# truA (tRNA pseudouridine synthase A), Staphylococcus aureus

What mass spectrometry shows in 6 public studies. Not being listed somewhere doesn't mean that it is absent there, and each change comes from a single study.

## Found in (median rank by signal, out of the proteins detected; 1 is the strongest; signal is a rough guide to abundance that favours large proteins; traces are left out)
• cultured cells	#780 of 1800 (4 studies, 500 to 1100)

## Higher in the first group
• nanopillar surface NW-850-5 vs smooth titanium control surface [Staphylococcus aureus Newman cells recovered from titanium discs after 24 h]: 2.1x (n=3)
• cefazolin (16 µg/mL) vs untreated [Staphylococcus aureus USA300 JE2 cultures in BHI broth]: 2.2x (n=3)

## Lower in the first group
• 16 h vs 3 h of growth [cells of Staphylococcus aureus USA300 LAC grown in TSB]: 1.7x (n=4)